**Ac4GalNAz-labelled glycoproteins from human NCI-H358 lung carcinoma tumoroids**

Human NCI-H358 bronchioalveolar carcinoma cells were grown as scaffold-free spheroids (tumoroids) on an orbital shaker for six days, then fed Ac4GalNAz or DMSO vehicle for 24 hours. Ac4GalNAz is an azide-bearing sugar analogue incorporated into newly made glycoproteins. Matrix-rich extracts were reacted with a desthiobiotin alkyne by click chemistry and captured on streptavidin, so vehicle pull-downs show background binding.

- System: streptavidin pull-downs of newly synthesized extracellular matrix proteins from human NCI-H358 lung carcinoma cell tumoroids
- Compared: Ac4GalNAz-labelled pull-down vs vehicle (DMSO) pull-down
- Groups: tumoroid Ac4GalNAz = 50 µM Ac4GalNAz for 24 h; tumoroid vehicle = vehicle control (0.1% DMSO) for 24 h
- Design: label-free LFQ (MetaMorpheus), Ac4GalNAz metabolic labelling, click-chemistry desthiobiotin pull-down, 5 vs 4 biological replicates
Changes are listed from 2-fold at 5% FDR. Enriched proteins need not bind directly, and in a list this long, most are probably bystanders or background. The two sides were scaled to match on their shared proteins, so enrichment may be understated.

Of 887 proteins tested, 298 were enriched.

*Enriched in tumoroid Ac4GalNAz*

| Gene name | Accession | Protein | Factor | Replicates agreeing |
| --- | --- | --- | --- | --- |
| SDC4 | P31431 | Syndecan-4 | 85x | 5/5 |
| CD55 | P08174 | Complement decay-accelerating factor | 50x | 5/5 |
| MAL2 | Q969L2 | Protein MAL2 | 47x | 5/5 |
| FN1 | P02751 | Fibronectin | 26x | 5/5 |
| NT5E | P21589 | 5'-nucleotidase | 26x | 5/5 |
| AGRN | O00468 | Agrin | 24x | 5/5 |
| LGALS3BP | Q08380 | Galectin-3-binding protein | 24x | 5/5 |
| CD109 | Q6YHK3 | CD109 antigen | 23x | 5/5 |
| ATP1B1 | P05026 | Sodium/potassium-transporting ATPase subunit beta-1 | 23x | 5/5 |
| DSG2 | Q14126 | Desmoglein-2 | 22x | 5/5 |
| BSG | P35613 | Basigin | 22x | 5/5 |
| ICAM1 | P05362 | Intercellular adhesion molecule 1 | 18x | 5/5 |
| CTSC | P53634 | Dipeptidyl peptidase 1 | 15x | 5/5 |
| DAD1 | P61803 | Dolichyl-diphosphooligosaccharide--protein glycosyltransferase subunit DAD1 | 15x | 5/5 |
| DDR1 | Q08345 | Epithelial discoidin domain-containing receptor 1 | 13x | 5/5 |
| UBA52 | P62987 | Ubiquitin-ribosomal protein eL40 fusion protein | 11x | 5/5 |
| TFRC | P02786 | Transferrin receptor protein 1 | 10x | 5/5 |
| EFEMP1 | Q12805 | EGF-containing fibulin-like extracellular matrix protein 1 | 9.7x | 5/5 |
| NCSTN | Q92542 | Nicastrin | 9.3x | 5/5 |
| MT-CO2 | P00403 | Cytochrome c oxidase subunit 2 | 8.7x | 5/5 |
| GPC4 | O75487 | Glypican-4 | 7.9x | 5/5 |
| PLD3 | Q8IV08 | 5'-3' exonuclease PLD3 | 7.5x | 5/5 |
| TACSTD2 | P09758 | Tumor-associated calcium signal transducer 2 | 7.1x | 5/5 |
| GPC1 | P35052 | Glypican-1 | 6.2x | 5/5 |
| RBM14 | Q96PK6 | RNA-binding protein 14 | 5.9x | 5/5 |
| TNC | P24821 | Tenascin | 4.9x | 5/5 |
| POM121C | A8CG34 | Nuclear envelope pore membrane protein POM 121C | 4.9x | 5/5 |
| QSOX1 | O00391 | Sulfhydryl oxidase 1 | 4.8x | 5/5 |
| HNRNPD | Q14103 | Heterogeneous nuclear ribonucleoprotein D0 | 4.8x | 4/4 |
| APLP2 | Q06481 | Amyloid beta precursor like protein 2 | 4.7x | 5/5 |
| PTPRJ | Q12913 | Receptor-type tyrosine-protein phosphatase eta | 4.5x | 5/5 |
| VDAC3 | Q9Y277 | Non-selective voltage-gated ion channel VDAC3 | 4.5x | 5/5 |
| PTPRF | P10586 | Receptor-type tyrosine-protein phosphatase F | 4.4x | 5/5 |
| ITGB6 | P18564 | Integrin beta-6 | 4.3x | 5/5 |
| GPRC5A | Q8NFJ5 | Retinoic acid-induced protein 3 | 4.2x | 5/5 |
| RPS26 | P62854 | Small ribosomal subunit protein eS26 | 4.1x | 5/5 |
| DHRS2 | Q13268 | Dehydrogenase/reductase SDR family member 2, mitochondrial | 4.1x | 5/5 |
| NDUFB4 | O95168 | NADH dehydrogenase [ubiquinone] 1 beta subcomplex subunit 4 | 4.1x | 5/5 |
| SEC24C | P53992 | Protein transport protein Sec24C | 4x | 5/5 |
| ITGB1 | P05556 | Integrin beta-1 | 4x | 5/5 |
| ABCA2 | Q9BZC7 | ATP-binding cassette sub-family A member 2 | 4x | 5/5 |
| SEC16A | O15027 | Protein transport protein Sec16A | 4x | 5/5 |
| KIAA0319L | Q8IZA0 | Dyslexia-associated protein KIAA0319-like protein | 3.9x | 5/5 |
| PHB1 | P35232 | Prohibitin 1 | 3.8x | 5/5 |
| KRT7 | P08729 | Keratin, type II cytoskeletal 7 | 3.7x | 5/5 |
| ULBP3 | Q9BZM4 | UL16-binding protein 3 | 3.6x | 5/5 |
| SPCS3 | P61009 | Signal peptidase complex subunit 3 | 3.6x | 5/5 |
| SMPDL3B | Q92485 | Acid sphingomyelinase-like phosphodiesterase 3b | 3.6x | 5/5 |
| SFXN3 | Q9BWM7 | Sideroflexin-3 | 3.6x | 5/5 |
| RAB7A | P51149 | Ras-related protein Rab-7a | 3.6x | 5/5 |
| DAG1 | Q14118 | Dystroglycan 1 | 3.6x | 5/5 |
| PROM2 | Q8N271 | Prominin-2 | 3.5x | 5/5 |
| VDAC2 | P45880 | Non-selective voltage-gated ion channel VDAC2 | 3.4x | 5/5 |
| MFSD6 | Q6ZSS7 | Major facilitator superfamily domain-containing protein 6 | 3.4x | 5/5 |
| NUP98 | P52948 | Nuclear pore complex protein Nup98-Nup96 | 3.4x | 5/5 |
| NEU1 | Q99519 | Sialidase-1 | 3.4x | 5/5 |
| UBAP2L | Q14157 | Ubiquitin-associated protein 2-like | 3.3x | 5/5 |
| SLC25A6 | P12236 | ADP/ATP translocase 3 | 3.3x | 5/5 |
| VAMP8 | Q9BV40 | Vesicle-associated membrane protein 8 | 3.3x | 5/5 |
| NCLN | Q969V3 | BOS complex subunit NCLN | 3.2x | 5/5 |
| GPRC5C | Q9NQ84 | G-protein coupled receptor family C group 5 member C | 3.2x | 5/5 |
| TMEM63A | O94886 | Mechanosensitive cation channel TMEM63A | 3.2x | 5/5 |
| PVR | P15151 | Poliovirus receptor | 3.2x | 5/5 |
| DSTN | P60981 | Destrin | 3.1x | 5/5 |
| SRPX2 | O60687 | Sushi repeat-containing protein SRPX2 | 3.1x | 5/5 |
| TSPAN3 | O60637 | Tetraspanin-3 | 3.1x | 5/5 |
| RPS15A | P62244 | Small ribosomal subunit protein uS8 | 3.1x | 5/5 |
| SLC25A22 | Q9H936 | Mitochondrial glutamate carrier 1 | 3.1x | 5/5 |
| RPS27 | P42677 | Small ribosomal subunit protein eS27 | 3.1x | 5/5 |
| HSPG2 | P98160 | Basement membrane-specific heparan sulfate proteoglycan core protein | 3x | 5/5 |
| RPL11 | P62913 | Large ribosomal subunit protein uL5 | 3x | 5/5 |
| LMNA | P02545 | Prelamin-A/C | 3x | 5/5 |
| NNT | Q13423 | NAD(P) transhydrogenase, mitochondrial | 2.9x | 5/5 |
| ATP1A1 | P05023 | Sodium/potassium-transporting ATPase subunit alpha-1 | 2.9x | 5/5 |
| CELF2 | O95319 | CUGBP Elav-like family member 2 | 2.9x | 5/5 |
| SFXN1 | Q9H9B4 | Sideroflexin-1 | 2.8x | 5/5 |
| GNAI2 | P04899 | Guanine nucleotide-binding protein G(i) subunit alpha-2 | 2.7x | 5/5 |
| PKM | P14618 | Pyruvate kinase PKM | 2.7x | 5/5 |
| RPL12 | P30050 | Large ribosomal subunit protein uL11 | 2.7x | 5/5 |
| CD47 | Q08722 | Leukocyte surface antigen CD47 | 2.7x | 5/5 |
| RPL30 | P62888 | Large ribosomal subunit protein eL30 | 2.6x | 5/5 |
| NDUFA4 | O00483 | Cytochrome c oxidase subunit NDUFA4 | 2.6x | 5/5 |
| CTSB | P07858 | Cathepsin B | 2.6x | 5/5 |
| ERBB2 | P04626 | Receptor tyrosine-protein kinase erbB-2 | 2.6x | 5/5 |
| VAPA | Q9P0L0 | Vesicle-associated membrane protein-associated protein A | 2.5x | 5/5 |
| CRABP2 | P29373 | Cellular retinoic acid-binding protein 2 | 2.5x | 5/5 |
| SLC25A1 | P53007 | Tricarboxylate transport protein, mitochondrial | 2.5x | 5/5 |
| ANXA1 | P04083 | Annexin A1 | 2.4x | 5/5 |
| IGSF3 | O75054 | Immunoglobulin superfamily member 3 | 2.4x | 5/5 |
| COX5B | P10606 | Cytochrome c oxidase subunit 5B, mitochondrial | 2.4x | 5/5 |
| RMDN3 | Q96TC7 | Regulator of microtubule dynamics protein 3 | 2.4x | 5/5 |
| LAMC1 | P11047 | Laminin subunit gamma-1 | 2.4x | 5/5 |
| NCOR1 | O75376 | Nuclear receptor corepressor 1 | 2.4x | 5/5 |
| SLC25A3 | Q00325 | Solute carrier family 25 member 3 | 2.3x | 5/5 |
| CTSD | P07339 | Cathepsin D | 2.3x | 5/5 |
| SCARB1 | Q8WTV0 | Scavenger receptor class B member 1 | 2.3x | 5/5 |
| MUC16 | Q8WXI7 | Mucin-16 | 2.2x | 5/5 |
| SORL1 | Q92673 | Sortilin-related receptor | 2.1x | 5/5 |

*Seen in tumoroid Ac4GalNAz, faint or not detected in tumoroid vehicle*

| Symbol | Accession | Name | Replicates detected |
| --- | --- | --- | --- |
| CEACAM5 | P06731 | Cell adhesion molecule CEACAM5 | 5/5 |
| SDC1 | P18827 | Syndecan-1 | 5/5 |
| TOGARAM2 | Q6ZUX3 | TOG array regulator of axonemal microtubules protein 2 | 5/5 |
| NRP1 | O14786 | Neuropilin-1 | 5/5 |
| SF1 | Q15637 | Splicing factor 1 | 5/5 |
| UBAP2 | Q5T6F2 | Ubiquitin-associated protein 2 | 5/5 |
| TGOLN2 | O43493 | Trans-Golgi network integral membrane protein 2 | 5/5 |
| BST2 | Q10589 | Bone marrow stromal antigen 2 | 5/5 |
| RANBP2 | P49792 | E3 SUMO-protein ligase RanBP2 | 5/5 |
| GAA | P10253 | Lysosomal alpha-glucosidase | 5/5 |
| TPBG | Q13641 | Trophoblast glycoprotein | 5/5 |
| RPRD2 | Q5VT52 | Regulation of nuclear pre-mRNA domain-containing protein 2 | 5/5 |
| IL1RAP | Q9NPH3 | Interleukin-1 receptor accessory protein | 5/5 |
| EWSR1 | Q01844 | RNA-binding protein EWS | 5/5 |
| GGT3P | A6NGU5 | Putative glutathione hydrolase 3 proenzyme | 5/5 |
| PSAP | P07602 | Prosaposin | 5/5 |
| YLPM1 | P49750 | YLP motif-containing protein 1 | 5/5 |
| MCM3AP | O60318 | Germinal-center associated nuclear protein | 5/5 |
| ARID2 | Q68CP9 | AT-rich interactive domain-containing protein 2 | 5/5 |
| ST14 | Q9Y5Y6 | Suppressor of tumorigenicity 14 protein | 5/5 |
| SPINT2 | O43291 | Kunitz-type protease inhibitor 2 | 5/5 |
| SAP130 | Q9H0E3 | Histone deacetylase complex subunit SAP130 | 5/5 |
| OSMR | Q99650 | Oncostatin-M-specific receptor subunit beta | 5/5 |
| RC3H2 | Q9HBD1 | Roquin-2 | 5/5 |
| CD59 | P13987 | CD59 glycoprotein | 5/5 |
| PTPRS | Q13332 | Receptor-type tyrosine-protein phosphatase S | 5/5 |
| HS6ST2 | Q96MM7 | Heparan-sulfate 6-O-sulfotransferase 2 | 5/5 |
| TOX4 | O94842 | TOX high mobility group box family member 4 | 5/5 |
| SLC12A2 | P55011 | Solute carrier family 12 member 2 | 5/5 |
| MUC1 | P15941 | Mucin-1 | 5/5 |
| SLC9A1 | P19634 | Sodium/hydrogen exchanger 1 | 5/5 |
| SLITRK6 | Q9H5Y7 | SLIT and NTRK-like protein 6 | 5/5 |
| HNRNPUL1 | Q9BUJ2 | Heterogeneous nuclear ribonucleoprotein U-like protein 1 | 5/5 |
| TIMP1 | P01033 | Metalloproteinase inhibitor 1 | 5/5 |
| PGAP6 | Q9HCN3 | Post-GPI attachment to proteins factor 6 | 5/5 |
| CILP2 | Q8IUL8 | Cartilage intermediate layer protein 2 | 5/5 |
| VEZF1 | Q14119 | Vascular endothelial zinc finger 1 | 5/5 |
| LRP10 | Q7Z4F1 | Low-density lipoprotein receptor-related protein 10 | 5/5 |
| PDLIM5 | Q96HC4 | PDZ and LIM domain protein 5 | 5/5 |
| ERBB3 | P21860 | Receptor tyrosine-protein kinase erbB-3 | 5/5 |
| B3GNT7 | Q8NFL0 | UDP-GlcNAc:betaGal beta-1,3-N-acetylglucosaminyltransferase 7 | 5/5 |
| ADGRL1 | O94910 | Adhesion G protein-coupled receptor L1 | 5/5 |
| PLAU | P00749 | Urokinase-type plasminogen activator | 5/5 |
| CLINT1 | Q14677 | Clathrin interactor 1 | 5/5 |
| TMED4 | Q7Z7H5 | Transmembrane emp24 domain-containing protein 4 | 5/5 |
| ADGRA3 | Q8IWK6 | Adhesion G protein-coupled receptor A3 | 5/5 |
| PRSS8 | Q16651 | Prostasin | 5/5 |
| SEZ6L2 | Q6UXD5 | Seizure 6-like protein 2 | 5/5 |
| COL6A1 | P12109 | Collagen alpha-1(VI) chain | 5/5 |
| SS18 | Q15532 | Protein SSXT | 5/5 |
| LIN54 | Q6MZP7 | Protein lin-54 homolog | 5/5 |
| ADGRE5 | P48960 | Adhesion G protein-coupled receptor E5 | 5/5 |
| CPM | P14384 | Carboxypeptidase M | 5/5 |
| EYA3 | Q99504 | Protein phosphatase EYA3 | 5/5 |
| PLPP2 | O43688 | Phospholipid phosphatase 2 | 5/5 |
| ALMS1 | Q8TCU4 | Centrosome-associated protein ALMS1 | 5/5 |
| ITFG1 | Q8TB96 | T-cell immunomodulatory protein | 5/5 |
| ADAM17 | P78536 | Disintegrin and metalloproteinase domain-containing protein 17 | 5/5 |
| TMED10 | P49755 | Transmembrane emp24 domain-containing protein 10 | 5/5 |
| QSOX2 | Q6ZRP7 | Sulfhydryl oxidase 2 | 5/5 |
| KDM6B | O15054 | Lysine-specific demethylase 6B | 5/5 |
| AMIGO2 | Q86SJ2 | Amphoterin-induced protein 2 | 5/5 |
| DPP7 | Q9UHL4 | Dipeptidyl peptidase 2 | 5/5 |
| ELFN2 | Q5R3F8 | Protein phosphatase 1 regulatory subunit 29 | 5/5 |
| EEF1A1 | P68104 | Elongation factor 1-alpha 1 | 5/5 |
| EPHA2 | P29317 | Ephrin type-A receptor 2 | 5/5 |
| YTHDF1 | Q9BYJ9 | YTH domain-containing family protein 1 | 5/5 |
| EPHB4 | P54760 | Ephrin type-B receptor 4 | 5/5 |
| NOTCH2 | Q04721 | Neurogenic locus notch homolog protein 2 | 5/5 |
| ZNF281 | Q9Y2X9 | Zinc finger protein 281 | 5/5 |
| TRAK2 | O60296 | Trafficking kinesin-binding protein 2 | 5/5 |
| SPTBN1 | Q01082 | Spectrin beta chain, non-erythrocytic 1 | 5/5 |
| SDC3 | O75056 | Syndecan-3 | 5/5 |
| FAT1 | Q14517 | Protocadherin Fat 1 | 5/5 |
| AREG | P15514 | Amphiregulin | 5/5 |
| SLIT2 | O94813 | Slit homolog 2 protein | 5/5 |
| TMEM132A | Q24JP5 | Transmembrane protein 132A | 5/5 |
| PLTP | P55058 | Phospholipid transfer protein | 5/5 |
| CTHRC1 | Q96CG8 | Collagen triple helix repeat-containing protein 1 | 5/5 |
| CTSZ | Q9UBR2 | Cathepsin Z | 5/5 |
| SDC2 | P34741 | Syndecan-2 | 5/5 |
| ZNF362 | Q5T0B9 | Zinc finger protein 362 | 5/5 |
| CD58 | P19256 | Lymphocyte function-associated antigen 3 | 5/5 |
| HECTD1 | Q9ULT8 | E3 ubiquitin-protein ligase HECTD1 | 5/5 |
| CELSR2 | Q9HCU4 | Cadherin EGF LAG seven-pass G-type receptor 2 | 5/5 |
| SEC24A | O95486 | Protein transport protein Sec24A | 5/5 |
| SIGIRR | Q6IA17 | Single Ig IL-1-related receptor | 5/5 |
| SGSH | P51688 | N-sulphoglucosamine sulphohydrolase | 5/5 |
| PLXDC2 | Q6UX71 | Plexin domain-containing protein 2 | 5/5 |
| NPTN | Q9Y639 | Neuroplastin | 5/5 |
| TAB3 | Q8N5C8 | TGF-beta-activated kinase 1 and MAP3K7-binding protein 3 | 5/5 |
| OLFML2A | Q68BL7 | Olfactomedin-like protein 2A | 5/5 |
| TMEM165 | Q9HC07 | Putative divalent cation/proton antiporter TMEM165 | 5/5 |
| PRDX3 | P30048 | Thioredoxin-dependent peroxide reductase, mitochondrial | 5/5 |
| TRAP1 | Q12931 | Heat shock protein 75 kDa, mitochondrial | 5/5 |
| PPT1 | P50897 | Palmitoyl-protein thioesterase 1 | 5/5 |
| HIPK1 | Q86Z02 | Homeodomain-interacting protein kinase 1 | 5/5 |
| BZW1 | Q7L1Q6 | eIF5-mimic protein 2 | 5/5 |
| TMCO1 | Q9UM00 | Calcium load-activated calcium channel | 5/5 |
| EP400 | Q96L91 | E1A-binding protein p400 | 5/5 |
| IGFBP2 | P18065 | Insulin-like growth factor-binding protein 2 | 5/5 |
| APOE | P02649 | Apolipoprotein E | 5/5 |
| PRSS23 | O95084 | Serine protease 23 | 5/5 |
| TMEM106B | Q9NUM4 | Transmembrane protein 106B | 5/5 |
| PCBP2 | Q15366 | Poly(rC)-binding protein 2 | 5/5 |
| CEACAM6 | P40199 | Cell adhesion molecule CEACAM6 | 5/5 |
| NECTIN4 | Q96NY8 | Nectin-4 | 5/5 |
| OGT | O15294 | UDP-N-acetylglucosamine--peptide N-acetylglucosaminyltransferase 110 kDa subunit | 5/5 |
| CXADR | P78310 | Coxsackievirus and adenovirus receptor | 5/5 |
| SUSD2 | Q9UGT4 | Sushi domain-containing protein 2 | 5/5 |
| BLMH | Q13867 | Bleomycin hydrolase | 5/5 |
| ROMO1 | P60602 | Reactive oxygen species modulator 1 | 5/5 |
| DNTTIP2 | Q5QJE6 | Deoxynucleotidyltransferase terminal-interacting protein 2 | 5/5 |
| GGT7 | Q9UJ14 | Glutathione hydrolase 7 | 5/5 |
| BCAP31 | P51572 | B-cell receptor-associated protein 31 | 5/5 |
| CREB1 | P16220 | Cyclic AMP-responsive element-binding protein 1 | 5/5 |
| SUSD5 | O60279 | Sushi domain-containing protein 5 | 5/5 |
| KMT2C | Q8NEZ4 | Histone-lysine N-methyltransferase 2C | 5/5 |
| TMEM87A | Q8NBN3 | Transmembrane protein 87A | 5/5 |
| RAB14 | P61106 | Ras-related protein Rab-14 | 5/5 |
| ZNF865 | P0CJ78 | Zinc finger protein 865 | 5/5 |
| COPS4 | Q9BT78 | COP9 signalosome complex subunit 4 | 5/5 |
| TLN1 | Q9Y490 | Talin-1 | 5/5 |
| GGCT | O75223 | Gamma-glutamylcyclotransferase | 5/5 |
| RPN2 | P04844 | Dolichyl-diphosphooligosaccharide--protein glycosyltransferase subunit 2 | 4/5 |
| SLC1A1 | P43005 | Excitatory amino acid transporter 3 | 5/5 |
| KLK6 | Q92876 | Kallikrein-6 | 5/5 |
| ZNF207 | O43670 | BUB3-interacting and GLEBS motif-containing protein ZNF207 | 5/5 |
| YEATS2 | Q9ULM3 | YEATS domain-containing protein 2 | 5/5 |
| ADAM10 | O14672 | Disintegrin and metalloproteinase domain-containing protein 10 | 5/5 |
| PLOD1 | Q02809 | Procollagen-lysine,2-oxoglutarate 5-dioxygenase 1 | 5/5 |
| CPE | P16870 | Carboxypeptidase E | 5/5 |
| ENPP4 | Q9Y6X5 | Bis(5'-adenosyl)-triphosphatase ENPP4 | 5/5 |
| SEMA4D | Q92854 | Semaphorin-4D | 5/5 |
| ZHX2 | Q9Y6X8 | Zinc fingers and homeoboxes protein 2 | 5/5 |
| APMAP | Q9HDC9 | Adipocyte plasma membrane-associated protein | 5/5 |
| SNU13 | P55769 | NHP2-like protein 1 | 5/5 |
| SSR4 | P51571 | Translocon-associated protein subunit delta | 5/5 |
| SLC31A1 | O15431 | High affinity copper uptake protein 1 | 5/5 |
| SEC61A1 | P61619 | Protein transport protein Sec61 subunit alpha isoform 1 | 5/5 |
| DDX3X | O00571 | ATP-dependent RNA helicase DDX3X | 5/5 |
| CDK12 | Q9NYV4 | Cyclin-dependent kinase 12 | 5/5 |
| PLBD2 | Q8NHP8 | Putative phospholipase B-like 2 | 5/5 |
| PLOD2 | O00469 | Procollagen-lysine,2-oxoglutarate 5-dioxygenase 2 | 5/5 |
| SEC62 | Q99442 | Translocation protein SEC62 | 5/5 |
| PCDHB2 | Q9Y5E7 | Protocadherin beta-2 | 5/5 |
| EHD1 | Q9H4M9 | EH domain-containing protein 1 | 4/5 |
| NTN1 | O95631 | Netrin-1 | 5/5 |
| CRIM1 | Q9NZV1 | Cysteine-rich motor neuron 1 protein | 5/5 |
| SCAMP3 | O14828 | Secretory carrier-associated membrane protein 3 | 5/5 |
| UBA1 | P22314 | Ubiquitin-like modifier-activating enzyme 1 | 5/5 |
| SLC4A4 | Q9Y6R1 | Electrogenic sodium bicarbonate cotransporter 1 | 5/5 |
| TCIRG1 | Q13488 | V-type proton ATPase 116 kDa subunit a 3 | 5/5 |
| HADHA | P40939 | Trifunctional enzyme subunit alpha, mitochondrial | 5/5 |
| POM121 | Q96HA1 | Nuclear envelope pore membrane protein POM 121 | 5/5 |
| SIAE | Q9HAT2 | Sialate O-acetylesterase | 5/5 |
| NPC2 | P61916 | NPC intracellular cholesterol transporter 2 | 5/5 |
| PTTG1IP | P53801 | Pituitary tumor-transforming gene 1 protein-interacting protein | 5/5 |
| CAPRIN1 | Q14444 | Caprin-1 | 5/5 |
| DNM2 | P50570 | Dynamin-2 | 5/5 |
| SCAMP2 | O15127 | Secretory carrier-associated membrane protein 2 | 5/5 |
| SIX4 | Q9UIU6 | Homeobox protein SIX4 | 5/5 |
| RPS20 | P60866 | Small ribosomal subunit protein uS10 | 5/5 |
| UBE2E1 | P51965 | Ubiquitin-conjugating enzyme E2 E1 | 5/5 |
| SLC5A6 | Q9Y289 | Sodium-dependent multivitamin transporter | 5/5 |
| SRRM2 | Q9UQ35 | Serine/arginine repetitive matrix protein 2 | 5/5 |
| ARHGAP32 | A7KAX9 | Rho GTPase-activating protein 32 | 5/5 |
| MEGF9 | Q9H1U4 | Multiple epidermal growth factor-like domains protein 9 | 5/5 |
| ATN1 | P54259 | Atrophin-1 | 5/5 |
| SP1 | P08047 | Transcription factor Sp1 | 5/5 |
| SLC35B2 | Q8TB61 | Adenosine 3'-phospho 5'-phosphosulfate transporter 1 | 5/5 |
| RARS1 | P54136 | Arginine--tRNA ligase, cytoplasmic | 5/5 |
| NUP88 | Q99567 | Nuclear pore complex protein Nup88 | 5/5 |
| YTHDF2 | Q9Y5A9 | YTH domain-containing family protein 2 | 5/5 |
| TMEM43 | Q9BTV4 | Transmembrane protein 43 | 5/5 |
| FKBP10 | Q96AY3 | Peptidyl-prolyl cis-trans isomerase FKBP10 | 5/5 |
| STRA6 | Q9BX79 | Receptor for retinol uptake STRA6 | 5/5 |
| MAN2A2 | P49641 | Alpha-mannosidase 2x | 5/5 |
| ECM1 | Q16610 | Extracellular matrix protein 1 | 5/5 |
| CD63 | P08962 | CD63 antigen | 5/5 |
| TAF4 | O00268 | Transcription initiation factor TFIID subunit 4 | 5/5 |
| ADGRF1 | Q5T601 | Adhesion G-protein coupled receptor F1 | 5/5 |
| MFSD10 | Q14728 | Major facilitator superfamily domain-containing protein 10 | 5/5 |
| SMC3 | Q9UQE7 | Structural maintenance of chromosomes protein 3 | 5/5 |
| GDF15 | Q99988 | Growth/differentiation factor 15 | 5/5 |
| FSCN1 | Q16658 | Fascin | 5/5 |
| SERPINE2 | P07093 | Glia-derived nexin | 5/5 |
| SSRP1 | Q08945 | FACT complex subunit SSRP1 | 5/5 |
| DDX17 | Q92841 | Probable ATP-dependent RNA helicase DDX17 | 5/5 |
| CSDE1 | O75534 | Cold shock domain-containing protein E1 | 4/5 |
| FURIN | P09958 | Furin | 5/5 |
| TNKS | O95271 | Poly [ADP-ribose] polymerase tankyrase-1 | 5/5 |
| CLCN3 | P51790 | H(+)/Cl(-) exchange transporter 3 | 5/5 |
| PHACTR4 | Q8IZ21 | Phosphatase and actin regulator 4 | 5/5 |
| EXPH5 | Q8NEV8 | Exophilin-5 | 5/5 |
| PCDH7 | O60245 | Protocadherin-7 | 5/5 |
| TMEM30B | Q3MIR4 | Cell cycle control protein 50B | 5/5 |
| DIDO1 | Q9BTC0 | Death-inducer obliterator 1 | 5/5 |
| RFX3 | P48380 | Transcription factor RFX3 | 5/5 |
| CHST14 | Q8NCH0 | Carbohydrate sulfotransferase 14 | 5/5 |

The enriched proteins are largely glycosylated surface and secreted proteins: syndecans, glypicans, fibronectin, agrin, CD55, CD109, ICAM1, DDR1 and CEACAM5. A few mitochondrial and ribosomal proteins (MT-CO2, NDUFB4, RPL11) also rise, probably as carry-over rather than genuine glycoproteins.